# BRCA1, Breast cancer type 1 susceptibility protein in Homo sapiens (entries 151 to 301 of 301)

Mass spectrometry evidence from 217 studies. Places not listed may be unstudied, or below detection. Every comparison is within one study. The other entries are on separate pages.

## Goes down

  DMAC1 knockout vs wild type, in human HEK293T cells: quantified only in wild type (n=3)
  10 µM DUBTAC A1 (48 h) vs DMSO, in human Huh7 cells: 1.6-fold (n=3)
  replicative senescent vs proliferative, both ATP-supplemented, in NP-40-insoluble fraction of human IMR90 lung fibroblasts: quantified only in Proliferative ATP (n=4)
  serum starvation (0.01% FBS, 1 day) vs complete medium, in proliferative early-passage human IMR90 lung fibroblasts: quantified only in untreated (n=3)
  replicative senescent vs proliferative cells, in human IMR90 lung fibroblasts: 1.6-fold (n=4)
  replicative senescence vs proliferative, in human IMR90 lung fibroblasts: 1.5-fold (n=4)
  induced hepatocytes vs iPSCs, both control, in induced hepatocytes differentiated from human iPSCs in culture vs human induced pluripotent stem cells: quantified only in iPSC control (n=5)
  Ngn2-induced neurons (18 days) vs hiPSCs, in human hiPSC-derived Ngn2-induced neurons vs human hiPSCs: 13-fold (n=2)
  day 4 vs day 0 of neuronal differentiation, in H9 human embryonic stem cells differentiating into induced neurons by NGN2 induction: 1.3-fold (n=2)
  day 8 vs day 0 of neuronal differentiation, in H9 human embryonic stem cells differentiating into induced neurons by NGN2 induction: 1.6-fold (n=2)
  day 10 vs day 0 of neuronal differentiation, in H9 human embryonic stem cells differentiating into induced neurons by NGN2 induction: 1.6-fold (n=2)
  day 12 vs day 0 of neuronal differentiation, in H9 human embryonic stem cells differentiating into induced neurons by NGN2 induction: 1.6-fold (n=2)
  day 7 of neuronal induction vs undifferentiated iPSCs, in human iPSC-derived cells carrying doxycycline-inducible NGN2, cultured feeder-free: quantified only in iPSC (n=3)
  day 14 of neuronal induction vs undifferentiated iPSCs, in human iPSC-derived cells carrying doxycycline-inducible NGN2, cultured feeder-free: quantified only in iPSC (n=3)
  day 3 of neuronal differentiation vs undifferentiated iPSCs, in human KOLF2.1J iPSCs differentiated into neurons in culture: 1.7-fold (n=5)
  day 5 vs day 0 of doxycycline-induced NGN3 differentiation, in human NGN3-inducible iPSC-derived neurons (NGN3m line) differentiated in culture: quantified only in Day 0 (n=3)
  day 4 of differentiation vs day 0 iPSCs, in human Ff-I01 iPSCs differentiated into hepatocyte-like cells in 2D culture: 4-fold (n=2)
  day 7 of differentiation vs day 0 iPSCs, in human Ff-I01 iPSCs differentiated into hepatocyte-like cells in 2D culture: 1.5-fold (n=3)
  day 9 of differentiation vs day 0 iPSCs, in human Ff-I01 iPSCs differentiated into hepatocyte-like cells in 2D culture: 1.8-fold (n=3)
  day 11 of differentiation vs day 0 iPSCs, in human Ff-I01 iPSCs differentiated into hepatocyte-like cells in 2D culture: 3.9-fold (n=3); this study has 3 more such comparisons
  pitavastatin (24 h) vs DMSO, in BRAF-inhibitor resistant cells, in human K029A melanoma cells: 1.6-fold (n=3)
  chronic BRAF-inhibitor resistant vs parental, both DMSO-treated, in human K029A melanoma cells: 1.4-fold (n=3)
  pitavastatin (24 h) vs DMSO, in LacZ-expressing cells, in chronically BRAF-inhibitor adapted human K029A melanoma cells: 1.4-fold (n=3)
  imatinib-resistant ImR vs parental K562, both drug-free, in human K562 chronic myeloid leukemia cells and their imatinib-resistant derivative ImR: 1.3-fold (n=4)
  differentiation day 1 (24 h) vs proliferating myoblasts (day -1), in immortalized human KM155C25 skeletal muscle satellite cells: 1.6-fold (n=3)
  differentiation day 2 (48 h) vs proliferating myoblasts (day -1), in immortalized human KM155C25 skeletal muscle satellite cells: 2.5-fold (n=3)
  differentiation day 3 (72 h) vs proliferating myoblasts (day -1), in immortalized human KM155C25 skeletal muscle satellite cells: 2.3-fold (n=3)
  differentiation day 4 (96 h) vs proliferating myoblasts (day -1), in immortalized human KM155C25 skeletal muscle satellite cells: 2.4-fold (n=3)
  10 nM R1881 vs ethanol vehicle, in human LNCaP cells grown in charcoal-stripped serum medium: quantified only in vehicle (n=3)
  compound T (48 h) vs DMSO, in human LNCaP cells: 2.4-fold (n=3)
  IFNγ (250 U/ml, 48 h) vs untreated, in human MD55A3 melanoma cells: quantified only in Untreated (n=2)
  palbociclib (7 days) vs DMSO, in serum-containing medium, in human MDA-MB-231 breast cancer cells: 2.3-fold (n=2)
  palbociclib (7 days) vs DMSO, serum-free medium for the last 24 h, in human MDA-MB-231 breast cancer cells: 2.2-fold (n=3)
  doxycycline-induced CTTN knockdown vs uninduced, in Mel-167 circulating melanoma tumor cell line with doxycycline-inducible CTTN shRNA: 4.9-fold (n=3)
  palbociclib (24 h) vs DMSO, in human MM.1S multiple myeloma cells: 2-fold (n=2)
  YKL-06-102 (24 h) vs DMSO, in human MM.1S multiple myeloma cells: 1.8-fold (n=2)
  ALKAL2 with lorlatinib vs ALKAL2 alone, 24 h, in human NB1 neuroblastoma cells: 1.5-fold (n=2)
  IFN-γ (48 h) vs no IFN-γ, both with PTP4A1 siRNA, in human NCI-H1944 lung adenocarcinoma cells: 1.6-fold (n=3)
  doxycycline-induced CDS2 knockout vs DMSO vehicle, in human OMM2.5 uveal melanoma cells expressing Cas9 with a doxycycline-inducible CDS2 sgRNA: 2.5-fold (n=3)
  RMC-7977 (24 h) vs DMSO, in human PANC-1 pancreatic cancer cells: 1.9-fold (n=3)
  RMC-7977 (168 h) vs DMSO, in human PANC-1 pancreatic cancer cells: 2-fold (n=3)
  day 59 duct-like organoids vs day 13 pancreatic progenitors, in pancreatic cells differentiated in vitro from human embryonic stem cell line HUES8: 1.9-fold (n=3)
  5 uM brequinar (24 h) vs DMSO, in human PaTu-8988T pancreatic cancer cells: 1.3-fold (n=3)
  compound T (48 h) vs DMSO, in human PC3 cells: 3.4-fold (n=3)
  FT671 vs DMSO, undifferentiated, in human SH-SY5Y neuroblastoma cells: 2.2-fold (n=3)
  CDS2 knockout vs control sgRNA, in human SK-MEL-2 melanoma cells: 1.6-fold (n=4)
  hypoxia vs normoxia, both at pH 6.4, in human SW1222 colorectal cancer cells: 2.9-fold (n=3)
  acidic pH 6.4 vs pH 7.4, both in hypoxia, in human SW1222 colorectal cancer cells: 2.8-fold (n=3)
  2% DMSO vs N2B27 medium without DMSO, in human naive pluripotent stem cells differentiated in 2D culture toward trophectoderm: 2.1-fold

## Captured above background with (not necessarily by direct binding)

  BRD9-TurboID vs mCherry-TurboID control, in streptavidin pull-downs of biotinylated proteins from human A549 cells expressing BRD9-TurboID vs streptavidin pull-downs of biotinylated proteins from human A549 cells expressing mCherry-TurboID: 3.8-fold (n=3)
  BirA-ADAR1 p110 EAA mutant vs BirA-GFP, untreated, in BioID proximity-labeling pull-downs from human Flp-In T-REx 293 cells: quantified only in p110 EAA untreated (n=3)
  BirA-ADAR1 p110 EAA mutant vs BirA-GFP, both interferon alpha 2a treated, in BioID proximity-labeling pull-downs from human Flp-In T-REx 293 cells: quantified only in p110 EAA IFN (n=3)
  BirA-ADAR1 p110 EAA mutant vs BirA-GFP, both poly(I:C) treated, in BioID proximity-labeling pull-downs from human Flp-In T-REx 293 cells: quantified only in p110 EAA poly(I:C) (n=3)
  TurboID-PARP7 pull-down vs parental cells without TurboID, in streptavidin pull-downs of biotinylated proteins from human HAP1 cells: 10-fold (n=3)
  TurboID-SCAPER pull-down vs untagged cells, both with combretastatin A4, in streptavidin pull-downs of biotinylated proteins from human Flp-In T-REx HEK293 cells: 2.5-fold (n=2)
  eGFP-FAN1 pull-down vs parental cells without GFP-FAN1, in GFP-Trap pull-downs from nuclear-enriched extracts of human HEK293 Flp-In T-REx cells: quantified only in eGFP-FAN1 bait (n=4)
  GFP-TRIB3 pull-down vs GFP alone, in anti-GFP pull-downs from human HEK293T cells transiently expressing GFP-fusion proteins: 12-fold (n=3)
  GFP-TRIB3 N-terminal deletion pull-down vs GFP alone, in anti-GFP pull-downs from human HEK293T cells transiently expressing GFP-fusion proteins: 6.9-fold (n=3)
  GFP-TRIB3 C-terminal deletion pull-down vs GFP alone, in anti-GFP pull-downs from human HEK293T cells transiently expressing GFP-fusion proteins: 17-fold (n=3)
  TRMT112-BirA* pull-down vs BirA* alone, in BioID streptavidin pull-downs from human HEK293T cells: 5.4-fold (n=5)
  TRMT112-BirA* pull-down vs eGFP-BirA*, in BioID streptavidin pull-downs from human HEK293T cells: 7.7-fold (n=5)
  C/EBPα p42-BirA vs BirA alone, in neutravidin pull-downs of biotinylated proteins from human NB4 cells expressing BirA ligase: 3.3-fold (n=8)
  C/EBPα p30-BirA vs BirA alone, in neutravidin pull-downs of biotinylated proteins from human NB4 cells expressing BirA ligase: 2.9-fold (n=4)
  EZH2 ProtA-TurboID vs IgG control, after DMSO, in human NCI-H69 small cell lung cancer cells: 3.6-fold (n=3)
  HILPDA-TurboID pull-down vs NES-TurboID pull-down, in streptavidin pull-downs from human RCC4 clear cell renal carcinoma cells expressing TurboID fusions: quantified only in HILPDA bait (n=2)
  BRCA1 lacking exon 11 pull-down vs empty vector pull-down, in anti-TY-1 pull-downs from human RPE1 hTERT TP53-/- BRCA1-/- cells with dox-inducible BRCA1 constructs: 18000-fold (n=3)
  endogenous BRCA1-TY-1 pull-down vs untagged cells, both not irradiated, in anti-TY-1 pull-downs from human RPE1 hTERT TP53-/- cells, untagged or with endogenous BRCA1-TY-1: quantified only in BRCA1-TY no IR (n=3)
  endogenous BRCA1-TY-1 pull-down vs untagged cells, both 1 h after 5 Gy irradiation, in anti-TY-1 pull-downs from human RPE1 hTERT TP53-/- cells, untagged or with endogenous BRCA1-TY-1: quantified only in BRCA1-TY IR (n=3)
  TurboID-CSN5 with biotin vs without biotin, in streptavidin pull-downs from human RPMI8226 cells expressing TurboID-CSN5: 3.8-fold (n=3)
  NS5 BioID vs negative control, in BioID proximity-labelled proteins from human T-REx HEK293 cells: 8-fold (n=4)
  TurboID-PML wild type vs TurboID alone, in streptavidin pull-downs from human U2OS cell lines stably expressing TurboID constructs: quantified only in PML WT (n=3)
  H3K9me3-targeted ProtA-Turbo vs IgG-targeted control, in streptavidin pull-downs after antibody-targeted ProtA-Turbo biotinylation in human U937 cells: quantified only in H3K9me3 targeted (n=3)

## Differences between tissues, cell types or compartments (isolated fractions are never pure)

  fibroblasts vs iPSCs, in Homo sapiens: 1.5-fold lower (n=3)
  nucleus vs whole cell input, in human neural stem cells: 2.8-fold higher (n=4)
  nucleus vs cytosol, in human neural stem cells: 3.5-fold higher (n=4)

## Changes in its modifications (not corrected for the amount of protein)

  K1079 acetylation (P38398): HDAC3 knockout with catalytically inactive HDAC3 vs wild type, in human HAP1 cells: 1.6-fold higher (n=3)
  K1601 acetylation (P38398): HDAC3 knockout with catalytically inactive HDAC3 vs wild type, in human HAP1 cells: 1.8-fold higher (n=3)
  S1007 and/or S1009 phosphorylation (P38398): cisplatin for 24 h vs untreated, V5 control cells, in human OVCAR5 ovarian cancer cells: 2.8-fold higher (n=4)
  S1007 and/or S1009 phosphorylation (P38398): cisplatin for 24 h vs untreated, V5-CT45 cells, in human OVCAR5 ovarian cancer cells: quantified only in CT45 cisplatin 24h (n=4)
  S114 phosphorylation (P38398): orthochromatic stage vs polychromatophilic stage, in FACS-sorted erythroid cells from in vitro differentiation of human CD34+ hematopoietic stem and progenitor cells: 2-fold lower (n=4)
  S114 phosphorylation (P38398): MRTX1257 (72 h) vs DMSO, in human NCI-H358 lung cancer cells: 1.4-fold lower (n=4)
  S114 phosphorylation (P38398): MRTX1257 (24 h) vs DMSO, in human MIA PaCa-2 pancreatic cancer cells: 1.4-fold lower (n=4)
  S114 phosphorylation (P38398): cisplatin for 24 h vs untreated, V5-CT45 cells, in human OVCAR5 ovarian cancer cells: 1.9-fold higher (n=4)
  S1164 phosphorylation (P38398): MRTX1257 (24 h) vs DMSO, in human MIA PaCa-2 pancreatic cancer cells: 1.8-fold lower (n=4)
  S1174 phosphorylation (P38398): MRTX1257 (24 h) vs DMSO, in human MIA PaCa-2 pancreatic cancer cells: 1.8-fold lower (n=4)
  S1174 phosphorylation (P38398): copanlisib (24 h) vs vehicle control (24 h), in human pancreatic ductal adenocarcinoma cells: 1.9-fold lower (n=3)
  S1174 phosphorylation (P38398): copanlisib plus subasumstat (24 h) vs vehicle control (24 h), in human pancreatic ductal adenocarcinoma cells: 2.1-fold lower (n=3)
  S1187 and/or S1189 phosphorylation (P38398): CT45 siRNA vs control siRNA, untreated, in human 59M ovarian cancer cells: 1.7-fold higher (n=4)
  S1189 phosphorylation (P38398): HBSS starvation (1 h) vs fed DMEM, in human A549 cells: 1.7-fold lower (n=6)
  S1191 phosphorylation (P38398): CT45 siRNA vs control siRNA, untreated, in human 59M ovarian cancer cells: 1.7-fold higher (n=4)
  S1191 phosphorylation (P38398): 10% serum (10 min) vs untreated, in human BT-474 cells: 6.8-fold lower (n=4)
  S1191 phosphorylation (P38398): 10% serum (10 min) vs untreated, in human HaCaT cells: 2.4-fold lower (n=4)
  S1217 and/or S1218 phosphorylation (P38398): cisplatin for 24 h vs untreated, V5-CT45 cells, in human OVCAR5 ovarian cancer cells: 2.8-fold higher (n=4)
  S1280 phosphorylation (P38398): MRTX1257 (24 h) vs DMSO, in human NCI-H358 lung cancer cells: 2.2-fold lower (n=4)
  S1280 phosphorylation (P38398): cisplatin for 24 h vs untreated, V5-CT45 cells, in human OVCAR5 ovarian cancer cells: quantified only in CT45 cisplatin 24h (n=4)
  S1328 phosphorylation (P38398): 30 min anti-IgM stimulation vs unstimulated, both with DMSO solvent, in human BL-2 Burkitt lymphoma cells: 2.2-fold higher (n=2)
  S1328 phosphorylation (P38398): 10% serum (10 min) vs untreated, in human DLD-1 cells: 21-fold higher (n=4)
  S1328 phosphorylation (P38398): 10% serum (10 min) vs untreated, in human HaCaT cells: 17-fold higher (n=4)
  S1328 phosphorylation (P38398): 10% serum (10 min) vs untreated, in human MIA PaCa-2 cells: 3.8-fold higher (n=4)
  S1330 phosphorylation (P38398): cisplatin for 24 h vs untreated, V5-CT45 cells, in human OVCAR5 ovarian cancer cells: 6-fold higher (n=4)
  S1336 phosphorylation (P38398): 30 min anti-IgM stimulation vs unstimulated, both with DMSO solvent, in human BL-2 Burkitt lymphoma cells: 2.5-fold higher (n=2)
  S1336 phosphorylation (P38398): MRTX1257 (24 h) vs DMSO, in human MIA PaCa-2 pancreatic cancer cells: 1.5-fold lower (n=4)
  S1342 phosphorylation (P38398): orthochromatic stage vs polychromatophilic stage, in FACS-sorted erythroid cells from in vitro differentiation of human CD34+ hematopoietic stem and progenitor cells: 2.8-fold lower (n=4)
  S1342 phosphorylation (P38398): LB-100 (4 µM, 12 h) vs untreated, in human SW-480 colorectal adenocarcinoma cells: 1.8-fold lower (n=4)
  S1460 phosphorylation (P38398): 30 min anti-IgM stimulation vs unstimulated, both with DMSO solvent, in human BL-2 Burkitt lymphoma cells: 1.3-fold higher (n=2)
  S1473 phosphorylation (P38398): 10% serum (10 min) vs untreated, in human HaCaT cells: 2.9-fold lower (n=4)
  S1514 phosphorylation (P38398): additional 10% serum (10 min) vs untreated, in human SU-DHL-4 cells: 3.2-fold higher (n=4)
  S1524 phosphorylation (P38398): ionizing irradiation vs not irradiated, scrambled shRNA, in human ACHN kidney cancer cells with scrambled shRNA: 4.5-fold higher (n=4)
  S1524 phosphorylation (P38398): 24 h after ionizing irradiation vs not irradiated, scrambled shRNA, in human ACHN kidney cancer cells with scrambled shRNA: 2.1-fold higher (n=4)
  S1524 phosphorylation (P38398): ionizing irradiation vs not irradiated, RICTOR knockdown, in human ACHN kidney cancer cells with RICTOR shRNA: 4-fold higher (n=4)
  S1524 phosphorylation (P38398): orthochromatic stage vs polychromatophilic stage, in FACS-sorted erythroid cells from in vitro differentiation of human CD34+ hematopoietic stem and progenitor cells: 3.4-fold lower (n=4)
  S1524 phosphorylation (P38398): MRTX1257 (24 h) vs DMSO, in human NCI-H358 lung cancer cells: 1.5-fold lower (n=4)
  S1524 phosphorylation (P38398): MRTX1257 (72 h) vs DMSO, in human NCI-H358 lung cancer cells: 1.6-fold lower (n=4)
  S1524 phosphorylation (P38398): MRTX1257 (24 h) vs DMSO, in human MIA PaCa-2 pancreatic cancer cells: 1.7-fold lower (n=4)
  S1524 phosphorylation (P38398): DYRK1B-SFB overexpression (doxycycline, 36 h) vs DYRK1B control line, in human RPE1 epithelial cells: 9-fold lower (n=2)
  S1524 phosphorylation (P38398): DYRK1A(WT)-SFB overexpression vs parental, in human RPE-1 retinal pigment epithelial cells: 3.5-fold lower (n=4)
  S1524 phosphorylation (P38398): kinase-dead DYRK1A(K188R)-SFB vs wild-type DYRK1A-SFB overexpression, in human RPE-1 retinal pigment epithelial cells: 2.7-fold higher (n=4)
  S1524 phosphorylation (P38398): MRTX1257 (24 h) vs DMSO, in human SW837 colorectal cancer cells: 1.3-fold lower (n=4)
  S1524 phosphorylation (P38398): MRTX1257 (72 h) vs DMSO, in human SW837 colorectal cancer cells: 1.4-fold lower (n=4)
  S1524 phosphorylation (P38398): 10 µM ALGERNON (72 h) vs untreated, in human U251 glioblastoma cells: 1.5-fold higher (n=4)
  S1542 phosphorylation (P38398): USP7 inhibitor (2 h) vs untreated, in human retinal pigment epithelial cells: 1.4-fold lower (n=3)
  S1542 phosphorylation (P38398): USP7 inhibitor (4 h) vs untreated, in human retinal pigment epithelial cells: 1.6-fold lower (n=2)
  S1577 phosphorylation (P38398): vvDD-IL2 vaccinia virus infection vs mock, in human PANC-1 pancreatic carcinoma cells: 1.3-fold higher (n=4)
  S1613 phosphorylation (P38398): 10% serum (10 min) vs untreated, in human HaCaT cells: 1.9-fold lower (n=4)
  S335 phosphorylation (P38398): 30 min anti-IgM stimulation vs unstimulated, both with DMSO solvent, in human BL-2 Burkitt lymphoma cells: 2.1-fold higher (n=2)
  S335 phosphorylation (P38398): okadaic acid vs untreated, in human retinal pigment epithelial cells: 1.7-fold higher (n=3)
  S395 and/or S398 phosphorylation (P38398): monkeypox virus infection (24 h) vs mock, in human foreskin fibroblast HFF-1 cells: 1.8-fold higher (n=5)
  S395 and/or S398 phosphorylation (P38398): copanlisib (24 h) vs vehicle control (24 h), in human pancreatic ductal adenocarcinoma cells: 1.6-fold lower (n=3)
  S395 and/or S398 phosphorylation (P38398): copanlisib plus subasumstat (24 h) vs vehicle control (24 h), in human pancreatic ductal adenocarcinoma cells: 1.6-fold lower (n=3)
  S395 and/or S398 phosphorylation (P38398): DYRK1A(WT)-SFB overexpression vs parental, in human RPE-1 retinal pigment epithelial cells: 3.5-fold lower (n=4)
  S395 and/or S398 phosphorylation (P38398): kinase-dead DYRK1A(K188R)-SFB vs wild-type DYRK1A-SFB overexpression, in human RPE-1 retinal pigment epithelial cells: 2.8-fold higher (n=4)
  S395 and/or S398 phosphorylation (P38398): LB-100 (4 µM, 12 h) vs untreated, in human SW-480 colorectal adenocarcinoma cells: 1.6-fold lower (n=4)
  S398 phosphorylation (P38398): MRTX1257 (72 h) vs DMSO, in human SW837 colorectal cancer cells: 1.4-fold higher (n=4)
  S403 phosphorylation (P38398): copanlisib plus subasumstat (24 h) vs vehicle control (24 h), in human pancreatic ductal adenocarcinoma cells: 1.5-fold lower (n=3)
  S423 phosphorylation (P38398): cisplatin for 24 h vs untreated, V5 control cells, in human OVCAR5 ovarian cancer cells: 1.8-fold higher (n=4)
  S423 phosphorylation (P38398): cisplatin for 24 h vs untreated, V5-CT45 cells, in human OVCAR5 ovarian cancer cells: 2.8-fold higher (n=4)
  S426 phosphorylation (P38398): cisplatin for 24 h vs untreated, V5-CT45 cells, in human OVCAR5 ovarian cancer cells: 2.5-fold higher (n=4)
  S434 phosphorylation (P38398): DYRK1A(WT)-SFB overexpression vs parental, in human RPE-1 retinal pigment epithelial cells: 3.9-fold lower (n=4)
  S434 phosphorylation (P38398): kinase-dead DYRK1A(K188R)-SFB vs wild-type DYRK1A-SFB overexpression, in human RPE-1 retinal pigment epithelial cells: 3-fold higher (n=4)
  S694 phosphorylation (P38398): okadaic acid vs untreated, in human retinal pigment epithelial cells: 2.1-fold higher (n=3)
  S694 phosphorylation (P38398): LB-100 (4 µM, 12 h) vs untreated, in human SW-480 colorectal adenocarcinoma cells: 2.2-fold higher (n=4)
  S753 phosphorylation (P38398): PIM3 overexpression vs control, in human liver cancer cells: 2-fold higher (n=3)
  S753 phosphorylation (P38398): ionizing irradiation vs untreated, RNA-Bee lysis, in human U2OS osteosarcoma cells: 3.3-fold higher (n=3)
  T374 phosphorylation (P38398): additional 10% serum (10 min) vs untreated, in human SU-DHL-4 cells: 8.6-fold lower (n=4)
  T509 phosphorylation (P38398): 10% serum (10 min) vs untreated, in human BT-474 cells: 4-fold higher (n=4)
  T509 phosphorylation (P38398): 10% serum (10 min) vs untreated, in human DLD-1 cells: 2.5-fold higher (n=4)
  T509 phosphorylation (P38398): 10% serum (10 min) vs untreated, in human HaCaT cells: 13-fold higher (n=4)
  T696 phosphorylation (P38398): 30 min anti-IgM stimulation vs unstimulated, both with DMSO solvent, in human BL-2 Burkitt lymphoma cells: 1.6-fold higher (n=2)
  T710 phosphorylation (P38398): additional 10% serum (10 min) vs untreated, in human SU-DHL-4 cells: 3-fold higher (n=4)
  T967 phosphorylation (P38398): 4 days vs 0 min of differentiation, in human pluripotent stem cells differentiating into cerebral organoids: 1.3-fold lower (n=4)
  T967 phosphorylation (P38398): 8 days vs 0 min of differentiation, in human pluripotent stem cells differentiating into cerebral organoids: 1.7-fold lower (n=4)